Title: Homo sapiens RGPD5 (RANBP2-like and GRIP domain-containing protein 5/6)

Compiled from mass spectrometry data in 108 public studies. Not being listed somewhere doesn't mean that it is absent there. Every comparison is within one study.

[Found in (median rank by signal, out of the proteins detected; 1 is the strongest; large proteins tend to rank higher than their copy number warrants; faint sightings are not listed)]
• hESC-derived organoids — #780 of 7200 (1 study)
• aortic smooth muscle cells — #870 of 5300 (1 study)
• Mast97 cells — #1400 of 8700 (1 study)
• pancreatic cancer cells — #990 of 4000 (1 study)
• HFFF-TERT fibroblasts (Homo sapiens with human cytomegalovirus) — #1300 of 5800 (1 study)
• MAST109 cells — #1600 of 8700 (1 study)
• KCNR cells — #1600 of 8700 (1 study)
• blastocyst — #1500 of 5800 (1 study)
• PANC-1 cells — #1900 of 7800 (3 studies, 1400 to 4600)
• IMR-90 cells — #2600 of 8800 (1 study)
• NCI-H1568 cells — #2600 of 7200 (1 study)
• placenta barrier model — #2600 of 7000 (1 study)
• sperm — #2200 of 4500 (2 studies, 1900 to 2500)
• embryoid bodies — #3300 of 9500 (1 study)
• A549 cells (Homo sapiens with Human adenovirus C serotype 5) — #2600 of 5600 (1 study)
• U2OS cells — #3000 of 7500 (4 studies, 1000 to 4300)
• T cells — #2200 of 4000 (1 study)
• A375 cells — #3300 of 8600 (2 studies, 2100 to 4500)
• fibroblasts (Homo sapiens with Human betaherpesvirus 5) — #3200 of 6900 (1 study)
• urothelial cells — #3500 of 7500 (1 study)
• A549 cells (Homo sapiens with Influenza A virus) — #3800 of 8800 (2 studies, 3600 to 4000)
• fibroblasts (Homo sapiens with Murine respirovirus) — #3500 of 7300 (1 study)
• HFFF-TERT fibroblasts (Homo sapiens with Human betaherpesvirus 5) — #3400 of 7000 (2 studies, 2400 to 4500)
• urothelial cells (Homo sapiens with BK polyomavirus) — #3600 of 7500 (1 study)
• K029A cells — #3300 of 6300 (1 study)
• HCT116 cells — #3500 of 6700 (6 studies, 810 to 4300)
• renal proximal tubular epithelial cells (Homo sapiens with BK polyomavirus) — #3800 of 7500 (1 study)
• renal proximal tubular epithelial cells — #3800 of 7500 (1 study)
• N/TERT-1 keratinocytes — #3700 of 6900 (1 study)
• A549 cells — #4000 of 7800 (6 studies, 1800 to 5600)
• induced pluripotent stem cells — #4200 of 8600 (2 studies, 3600 to 4900)
• Hs 578T cells — #3400 of 5500 (1 study)
• dermal fibroblasts — #3600 of 5900 (1 study)
• BT-549 cells — #4100 of 7500 (1 study)
• fibroblasts — #4000 of 7300 (3 studies, 3600 to 5300)
• MDA-MB-231 cells — #3400 of 5200 (4 studies, 2800 to 6200)
• HAP1 cells — #4500 of 8300 (2 studies, 3900 to 5100)
• 1BR3-hTERT cells — #4300 of 7400 (1 study)
• cancer cell lines — #4100 of 6600 (1 study)
• HEK293 cells — #4300 of 7300 (6 studies, 880 to 4900)
• MCF7 cells — #4100 of 6600 (7 studies, 750 to 5700)
• KM12 cells — #4200 of 6700 (1 study)
• mesenchymal stem cells — #4300 of 6800 (1 study)
• SKOV3-IP1 cells — #4300 of 6300 (1 study)
• SUM159PT cells — #4300 of 6400 (1 study)
• RKO cells — #4700 of 7400 (1 study)
• cancer-associated fibroblasts — #4400 of 6400 (1 study)
• Huh7 cells — #4700 of 7300 (2 studies, 4700 to 4800)
• SW480 cells — #4900 of 7700 (2 studies, 4500 to 5400)
• embryonic stem cells — #5400 of 9300 (2 studies, 5100 to 5800)
• T-REx-293 cells — #5300 of 8900 (1 study)
• SNU-C5 cells (Homo sapiens with Escherichia coli) — #5400 of 9100 (1 study)
• foreskin fibroblasts — #5400 of 9000 (1 study)
• HMC3 cells — #5400 of 8200 (1 study)
• SNU-C5 cells — #5300 of 8000 (1 study)

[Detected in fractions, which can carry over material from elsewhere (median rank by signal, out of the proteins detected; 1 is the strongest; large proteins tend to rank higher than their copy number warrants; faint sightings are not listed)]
• HEK293T cells, REEP5-positive ER membrane vesicles — #500 of 3700 (1 study)
• HEK293T cells, microsomes — #660 of 6400 (1 study)
• HEK293T cells, SEC61b-positive ER membrane vesicles — #420 of 1700 (1 study)

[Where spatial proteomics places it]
• centrosome — HEK293 cells
• endoplasmic reticulum (UniProt gives cytoplasm) — HEK293 cells

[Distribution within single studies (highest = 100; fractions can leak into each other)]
• pleura cancer cell lines 100, endometrium cancer cell lines 93, esophagus cancer cell lines 92, central nervous system cancer cell lines 83, down to haematopoietic and lymphoid cancer cell lines 35
• foreskin fibroblasts 100, embryonic stem cells 69, embryoid bodies 54
• NALM-16 cells 100, MOLT-3 cells 50, P12-ICHIKAWA cells 46, REH cells 45, down to P30-OHKUBO cells 18

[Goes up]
• MG132 vs DMSO in complete medium — human HEK293T cells — 2.3-fold (n=4)
• MG132 vs DMSO in cysteine-free medium — human HEK293T cells — 3.7-fold (n=4)
• MLN4924 vs DMSO in cysteine-free medium — human HEK293T cells — 2.7-fold (n=4)
• MG132 (from 2 h after infection) vs no MG132, in vaccinia virus infection at 12 h — human HFFF-TERT fibroblasts — 1.5-fold (n=3)
• iPSC 201B7 vs parental dermal fibroblasts — human induced pluripotent stem cells 201B7 vs human dermal fibroblasts HDF1388 in culture — 2-fold (n=3)
• day 60 vs day 5 of maturation, cTnC D65A mutant — human iPSC-derived cardiomyocytes — 2.8-fold (n=3)
• day 7 of differentiation vs day 0 iPSCs — human Ff-I01 iPSCs differentiated into hepatocyte-like cells in 2D culture — 1.5-fold (n=3)

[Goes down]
• EBV infection (14 days) vs uninfected — primary B cells isolated from human peripheral blood and cultured — 1.6-fold (n=3)
• EBV infection (28 days) vs uninfected — primary B cells isolated from human peripheral blood and cultured — 1.8-fold (n=3)
• Torin vs DMSO — cultured human cells (FamC set) — 1.3-fold (n=4)
• menadione vs untreated — human DU145 prostate cancer cells — 1.7-fold (n=4)
• CB039 (24 h) vs DMSO — human HCT-116 colon cancer cells — 2.2-fold (n=4)
• CB093 (24 h) vs DMSO — human HCT-116 colon cancer cells — 1.9-fold (n=4)
• indisulam (24 h) vs DMSO — human HCT116 cells — 2.2-fold (n=6)
• DMAC1 knockout vs wild type — human HEK293T cells — quantified only in wild type (n=3)
• NDUFB3 knockout vs wild type — human HEK293T cells — 1.6-fold (n=3)
• NDUFB10 knockout vs wild type — human HEK293T cells — quantified only in wild type (n=3)
• induced hepatocytes vs iPSCs, both control — induced hepatocytes differentiated from human iPSCs in culture vs human induced pluripotent stem cells — quantified only in iPSC control (n=5)
• day 2 vs day 0 of neuronal differentiation — H9 human embryonic stem cells differentiating into induced neurons by NGN2 induction — 1.3-fold (n=2)
• day 4 vs day 0 of neuronal differentiation — H9 human embryonic stem cells differentiating into induced neurons by NGN2 induction — 1.6-fold (n=2)
• day 6 vs day 0 of neuronal differentiation — H9 human embryonic stem cells differentiating into induced neurons by NGN2 induction — 1.9-fold (n=2)
• day 8 vs day 0 of neuronal differentiation — H9 human embryonic stem cells differentiating into induced neurons by NGN2 induction — 3-fold (n=2); this study has 2 more such comparisons
• day 17 of differentiation vs day 0 — human induced pluripotent stem cells differentiated into keratinocytes in culture — 2.1-fold (n=5)
• day 11 of differentiation vs day 0 iPSCs — human Ff-I01 iPSCs differentiated into hepatocyte-like cells in 2D culture — 1.9-fold (n=3)
• day 13 of differentiation vs day 0 iPSCs — human Ff-I01 iPSCs differentiated into hepatocyte-like cells in 2D culture — 3.6-fold (n=3)
• day 17 of differentiation vs day 0 iPSCs — human Ff-I01 iPSCs differentiated into hepatocyte-like cells in 2D culture — 3.2-fold (n=2)
• day 21 of differentiation vs day 0 iPSCs — human Ff-I01 iPSCs differentiated into hepatocyte-like cells in 2D culture — 4-fold (n=3)
• wheldone (1 µM, 24 h) vs DMSO — human OV231 ovarian cancer cells — 2.2-fold (n=3)
• PRLX-93936 (500 nM, 6 h) vs DMSO — human PANC-1 pancreatic cancer cells — 2.4-fold (n=2)
• PRLX-93936 (500 nM, 10 h) vs DMSO — human PANC-1 pancreatic cancer cells — 3.2-fold (n=3)
• 500 nM brequinar (7 days) vs DMSO — human PaTu-8902 pancreatic cancer cells — 1.5-fold (n=3)
• 5 uM brequinar (7 days) vs DMSO — human PaTu-8902 pancreatic cancer cells — 1.6-fold (n=3)
• 5 uM brequinar (24 h) vs DMSO — human PaTu-8988T pancreatic cancer cells — 1.4-fold (n=3)
• JNJ-64619178 plus indisulam (96 h) vs DMSO — human PSN1 pancreatic cancer cells — 2-fold (n=8)
• differentiation for 10 days vs undifferentiated, wild type — human SH-SY5Y neuroblastoma cells — 1.6-fold (n=3)

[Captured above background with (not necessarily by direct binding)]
• PLK1-3HA pull-down vs control pull-down — anti-HA pull-downs from human cultured cells arrested in mitosis with nocodazole and treated with BI-2536 — quantified only in PLK1-3HA (n=6)
• PIH1D1 BioID vs EGFP BioID, with FBS — streptavidin pull-downs of BioID-labelled proteins from human Flp-In T-REx 293 cells — quantified only in PIH1D1 FBS (n=3)
• TSR1-GFP pull-down vs untagged control — anti-GFP pull-downs from human HCT116 cells — 2.4-fold (n=3)
• RPN11-biotin pull-down vs untagged wild-type control, not crosslinked — streptavidin pull-downs from human HCT116 cells — quantified only in RPN11 bait (n=2)
• PSMC2-BirA* pull-down vs BirA* alone — streptavidin pull-downs from human HEK293T (Flp-In T-REx 293) cells with tetracycline-induced expression of the biotin ligase BirA*, grown with biotin — 5.4-fold (n=4)
• APEX2-ULK1-K46I vs APEX2 alone, both tethered to mitochondria — APEX2 proximity-labelling streptavidin pull-downs from human U2OS Flp-In T-REx cells expressing mitochondria-anchored FRB-FIS1 — 3.5-fold (n=3)
• MX2-TurboID fusion vs TurboID released from MX2 (T2A control), no interferon — streptavidin pull-downs of biotinylated proteins from human U87-MG cells expressing doxycycline-induced MX2 constructs with TurboID — 22-fold (n=4)
• MX2-TurboID fusion vs TurboID released from MX2 (T2A control), both infected with HSV-1 — streptavidin pull-downs of biotinylated proteins from human U87-MG cells expressing doxycycline-induced MX2 constructs with TurboID — 13-fold (n=4)

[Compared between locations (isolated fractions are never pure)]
• foreskin fibroblasts vs HS980 embryonic stem cells — Homo sapiens — 1.4-fold higher (n=3)
• nuclear vs cytoplasmic fraction, mock-infected — Homo sapiens foreskin fibroblasts — quantified only in Nucleus mock (n=3)

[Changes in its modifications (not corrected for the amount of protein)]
• S1621 phosphorylation (Q99666): vvDD-IL2 vaccinia virus infection vs mock — human PANC-1 pancreatic carcinoma cells — 1.5-fold higher (n=4)
• S1764 phosphorylation (Q99666): 10% serum (10 min) vs untreated — human DLD-1 cells — 9.1-fold higher (n=4)
• S21 phosphorylation (Q99666): kinase-dead DYRK1A(K188R)-SFB vs wild-type DYRK1A-SFB overexpression — human RPE-1 retinal pigment epithelial cells — 1.4-fold higher (n=4)
• S781 phosphorylation (Q99666): copanlisib (24 h) vs vehicle control (24 h) — human pancreatic ductal adenocarcinoma cells — 1.7-fold lower (n=3)
• S781 phosphorylation (Q99666): copanlisib plus subasumstat (24 h) vs vehicle control (24 h) — human pancreatic ductal adenocarcinoma cells — 1.7-fold lower (n=3)
• S781 phosphorylation (Q99666): kinase-dead DYRK1A(K188R)-SFB vs wild-type DYRK1A-SFB overexpression — human RPE-1 retinal pigment epithelial cells — 1.4-fold higher (n=4)
• T1288 phosphorylation (Q99666): DYRK1A(WT)-SFB overexpression vs parental — human RPE-1 retinal pigment epithelial cells — 1.4-fold higher (n=4)